**Mpdz (Multiple PDZ domain protein), Mus musculus**

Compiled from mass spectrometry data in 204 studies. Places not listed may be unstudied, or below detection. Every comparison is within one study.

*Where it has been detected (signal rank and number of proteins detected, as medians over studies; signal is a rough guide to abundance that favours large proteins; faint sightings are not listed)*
- cortical astrocytes	#470 of 6500 (1 study)
- forebrain	#1100 of 7600 (1 study)
- subcutaneous adipose tissue	#1700 of 8700 (1 study)
- ML-1 cells	#1600 of 7000 (1 study)
- MIN6 cells	#1800 of 8300 (1 study)
- muscle stem cells	#1600 of 6900 (1 study)
- NSC-34 cells	#1600 of 6300 (1 study)
- E0771 cells	#1700 of 6000 (1 study)
- B16-F10 cells	#1900 of 7400 (1 study)
- thalamus	#2100 of 8800 (1 study)
- spinal cord neural stem cells	#1700 of 5400 (1 study)
- astrocytes	#2000 of 6800 (2 studies, 1300 to 2700)
- neural retina	#1900 of 6200 (2 studies, 1900 to 2000)
- sciatic nerve	#2000 of 6400 (5 studies, 1500 to 3300)
- cerebral microvessels	#1200 of 2300 (1 study)
- embryo head	#2300 of 7400 (1 study)
- visceral adipose tissue	#2100 of 6300 (2 studies, 1800 to 2500)
- spinal cord stem cell cultures	#1900 of 4900 (1 study)
- N9 microglia	#2300 of 6300 (1 study)
- cortical cultures	#1900 of 4200 (1 study)
- full-grown oocytes	#1800 of 3800 (2 studies, 1200 to 2400)
- spermatogonia	#2500 of 7300 (1 study)
- kidney glomerulus	#2800 of 8800 (1 study)
- cortical cultures (Mus musculus with Human alphaherpesvirus 1)	#2000 of 4100 (1 study)
- spermatocytes	#2600 of 7000 (1 study)
- GT1-7 cells	#1900 of 3700 (1 study)
- glomeruli	#3200 of 9700 (1 study)
- somites	#2800 of 7500 (1 study)
- hypothalamus	#2700 of 6300 (5 studies, 2300 to 4100)
- anterior presomitic mesoderm	#2900 of 7500 (1 study)
- late 2-cell embryo	#2500 of 5200 (2 studies, 2400 to 2500)
- dentate gyrus	#2400 of 4700 (1 study)
- brown adipose tissue	#2700 of 6000 (3 studies, 2600 to 3400)
- cerebral cortex	#2900 of 6600 (5 studies, 2000 to 4600)
- striatum	#3200 of 7800 (3 studies, 1700 to 4200)
- brain endothelial cells	#2700 of 5500 (3 studies, 2600 to 2900)
- posterior presomitic mesoderm	#3200 of 7400 (1 study)
- cancer-associated fibroblasts	#2800 of 5500 (1 study)
- liver	#2800 of 5700 (39 studies, middle half 2300 to 3500)
- kidney	#3000 of 6600 (6 studies, 2200 to 4600)
- lung adenocarcinoma cells	#2800 of 5500 (1 study)
- neocortex	#2700 of 5100 (1 study)
- MII oocytes	#2800 of 5200 (2 studies, 2600 to 2900)
- late 1-cell embryo	#2800 of 5200 (2 studies, 2400 to 3100)
- pericytes	#2700 of 5000 (1 study)
- primary myoblasts	#3000 of 6000 (1 study)
- cortico-hippocampal neurons	#2400 of 3800 (1 study)
- retina	#2700 of 4800 (7 studies, 670 to 3800)
- hippocampus	#3000 of 5800 (15 studies, middle half 2100 to 3900)
- mIMCD3 cells	#3000 of 5400 (1 study)
- brain	#3300 of 6600 (19 studies, middle half 2200 to 3900)
- podocytes	#3500 of 7400 (1 study)
- cerebellum	#3300 of 6600 (3 studies, 3000 to 4800)
- NIH-3T3 cells	#3400 of 6800 (3 studies, 2600 to 4600)
- embryo	#3000 of 5400 (2 studies, 2900 to 3100)
- lung fibroblasts	#3500 of 7100 (1 study)
- Neuro-2a cells	#3600 of 7200 (2 studies, 3400 to 3800)
- retinal progenitor cells	#2900 of 4700 (1 study)
- head	#3300 of 5800 (1 study)
- heart left ventricle	#3100 of 5100 (1 study)
- glomerulus	#3800 of 7200 (2 studies, 3500 to 4000)
- B16 cells	#3300 of 5600 (1 study)
- prefrontal cortex	#3500 of 6300 (2 studies)
- diaphragm	#3500 of 6100 (1 study)
- gonadal adipose tissue	#3600 of 6400 (1 study)
- epididymal white adipose tissue	#3500 of 6200 (3 studies, 2200 to 4400)
- cortical neurons	#4100 of 7700 (2 studies, 3000 to 5100)
- embryonic fibroblasts	#3900 of 7200 (8 studies, middle half 2800 to 4300)
- corpus callosum	#3300 of 5100 (2 studies, 2900 to 3700)
- hippocampal neurons	#4000 of 7300 (2 studies, 3400 to 4600)
- dorsal root ganglion	#4200 of 7900 (3 studies, 1400 to 4300)
- LM3 cells	#3700 of 5800 (1 study)
- MEF cells	#3500 of 5100 (1 study)
- liver sinusoidal endothelial cells	#3900 of 6500 (1 study)
- lung tumor	#3700 of 5500 (1 study)
- embryonic cerebral cortex	#3600 of 5300 (1 study)
- hepatocytes	#4400 of 7700 (2 studies, 4100 to 4800)
- mini-oocytes	#3900 of 6000 (1 study)
- C2C12 cells	#4300 of 7200 (1 study)
- thoracic aorta	#4600 of 7900 (1 study)
- gonadal white adipocytes	#4500 of 7600 (1 study)
- bEnd.3 cells	#3900 of 5600 (1 study)
- lung	#4700 of 8000 (4 studies, 3200 to 6000)
- subcutaneous white adipose tissue	#4100 of 6100 (1 study)
- tenocytes	#4300 of 6200 (1 study)
- microglia	#4400 of 6400 (2 studies, 2200 to 6700)
- testis	#5400 of 9600 (2 studies, 5400 to 5500)
- ovary	#4700 of 6900 (2 studies, 3900 to 5500)
- pancreatic cancer cells	#4900 of 7100 (1 study)
- large intestine	#5100 of 7300 (1 study)
- spleen	#5300 of 7600 (2 studies, 4600 to 6000)
- fibroblasts	#5400 of 7900 (1 study)
- pancreas	#5500 of 7900 (1 study)

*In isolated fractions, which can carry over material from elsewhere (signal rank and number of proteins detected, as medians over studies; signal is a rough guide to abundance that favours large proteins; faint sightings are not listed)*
- inferior colliculus, synaptosome-enriched P2 fraction	#470 of 4700 (1 study)
- retina outer nuclear layer, outer nuclear layer	#650 of 3200 (1 study)
- brain, membranes	#1100 of 4300 (2 studies, 820 to 1400)
- cerebral cortex, synaptoneurosomes	#1700 of 8600 (1 study)
- liver, nuclear extract	#1500 of 6500 (1 study)

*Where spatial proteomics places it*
- plasma membrane	cortical neurons

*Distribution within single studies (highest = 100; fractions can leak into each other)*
- late 1-cell embryo 100, 4-cell embryo 92, late 2-cell embryo 90, MII oocytes 85, down to blastocyst 33

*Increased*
- 4 weeks vs 1 week of age, in brain of C57BL/6J mice: 1.6× (n=9)
- high-fat diet vs normal chow diet, in interscapular brown adipose tissue of mice: 1.9× (n=4)
- diet-induced obesity (high-fat diet) vs normal chow control, in brown adipose tissue of adult male C57BL/6J mice: 1.8× (n=6)
- Clpp knockout plus Lonp1 knockdown vs control, in immortalized mouse embryonic fibroblasts: quantified only in CLPP KO + LONP1 KD (n=3)
- 72 h of epiblast-like cell induction vs untreated, in mouse embryonic stem cells (E14TG2a) differentiated towards epiblast-like cells: quantified only in 72 h (n=4)
- 96 h vs 0 h, in mouse embryonic stem cell-derived gastruloids: 1.6× (n=3)
- 120 h vs 0 h, in mouse embryonic stem cell-derived gastruloids: 1.8× (n=3)
- high-fat diet-induced obesity vs chow-fed control, in inguinal white adipose tissue of adult male C57BL/6J mice: 2.9× (n=5)
- postnatal day 10 vs day 5, in oocytes isolated from mouse ovaries: 4.2× (n=6)
- early diplotene vs late pachytene spermatocytes, in sorted male germ cells from mouse testis: 3.7× (n=3)
- high-fat diet vs control diet, in subcutaneous white adipose tissue of adult male C57BL/6 mice: 3.8× (n=6)
- high-fat diet in low responders vs control diet, in subcutaneous white adipose tissue of adult male C57BL/6 mice: 2.9× (n=5)
- high-fat diet vs control diet, in visceral white adipose tissue of adult male C57BL/6 mice: 1.8× (n=6)
- high-fat diet in low responders vs control diet, in visceral white adipose tissue of adult male C57BL/6 mice: 2.3× (n=6)

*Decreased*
- day 3 vs day 0 of reprogramming, wild-type, in mouse embryonic fibroblasts and early iPSC colonies during reprogramming with Yamanaka factors: 1.7× (n=3)
- medium from Atg7 knockout adipocytes vs medium from wild type adipocytes, both on high-fat diet, in medium conditioned for 24 h by gonadal white adipose tissue adipocytes from high-fat-diet-fed mice: 4× (n=4)
- liver-specific Lonp1 knockout vs wild type, in liver of mice: 2.5× (n=3)
- 4F mini-oocytes (day 21) vs in vivo fully grown oocytes, in oocyte-like cells (mini-oocytes) induced in culture from mouse embryonic stem cells vs fully grown oocytes collected from ovaries of mice: 12× (n=3)
- 8F mini-oocytes (day 21) vs in vivo fully grown oocytes, in oocyte-like cells (mini-oocytes) induced in culture from mouse embryonic stem cells vs fully grown oocytes collected from ovaries of mice: 14× (n=3)

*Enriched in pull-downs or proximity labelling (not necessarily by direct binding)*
- 3XFLAG-YAP pull-down vs 3XFLAG-Ruby pull-down, in anti-FLAG pull-downs from conditionally immortalized mouse podocytes (hsMPs) expressing 3XFLAG-tagged protein: 55× (n=5)

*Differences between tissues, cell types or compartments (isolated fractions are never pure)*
- isolated brain endothelial cells vs full brain tissue, in Mus musculus: 2.1× higher (n=4)
- GFP-positive interneurons vs GFP-negative cells, both sham, in Mus musculus: 4.2× higher (n=6)
- kidney vs brain, in Mus musculus: 1.4× lower (n=2)
- kidney vs brain, in Mus musculus: 1.3× lower (n=2)
- kidney vs liver, ZT4, in Mus musculus nuclear extract: 2.2× lower (n=3)
- kidney vs liver, ZT10, in Mus musculus nuclear extract: 2.3× lower (n=3)
- liver vs brain, in Mus musculus: 1.3× lower (n=2)
- liver vs brain, in Mus musculus: 1.4× lower (n=2)
- lung vs liver, ZT7, in Mus musculus nuclear extract: 1.6× lower (n=3)
- outer nuclear layer vs photoreceptor segments, in control mice, in Mus musculus: 2.3× higher (n=6)

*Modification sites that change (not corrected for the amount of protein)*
- S1066 phosphorylation (Q8VBX6): long-acting glucagon analogue vs vehicle, chow diet, in liver of mice: 3.2× higher (n=4)
- S1271 phosphorylation (Q8VBX6): insulin stimulation vs no insulin, both untreated, in 3T3-L1 adipocytes differentiated in culture from fibroblasts: 4.5× higher (n=4)
- S1271 phosphorylation (Q8VBX6): pilocarpine-induced status epilepticus vs mock treatment, both 24 h after, diazepam given to both, in hippocampus of adult male C57BL/6N mice: 1.4× higher (n=4)
- S1273 phosphorylation (Q8VBX6): pilocarpine-induced status epilepticus vs mock treatment, both 24 h after, diazepam given to both, in hippocampus of adult male C57BL/6N mice: 1.4× higher (n=4)
- S1444 phosphorylation (Q8VBX6): TNF vs untreated, both insulin-stimulated, in mouse 3T3-L1 adipocytes differentiated in culture: 2.1× lower (n=4)
- S1588 phosphorylation (Q8VBX6): insulin (100 nM, 10 min) vs no insulin, in control cells, in mouse 3T3-L1 adipocytes differentiated in culture: quantified only in control insulin (n=6)
- S231 phosphorylation (D3YUX2): 450 mOsm/l medium vs 350 mOsm/l control, both at 37 °C, in quiescent primary lung fibroblasts from mice, grown to confluence in culture: 1.5× higher (n=2)
- S783 phosphorylation (Q8VBX6): pilocarpine-induced status epilepticus vs mock treatment, both 4 h after, diazepam given to both, in hippocampus of adult male C57BL/6N mice: 1.6× higher (n=4)
- S809 phosphorylation (Q8VBX6): ErbB2 knock-in with ERRα knockout vs wild type, in hearts of 15-week-old male FVB mice: quantified only in Wild type (n=5)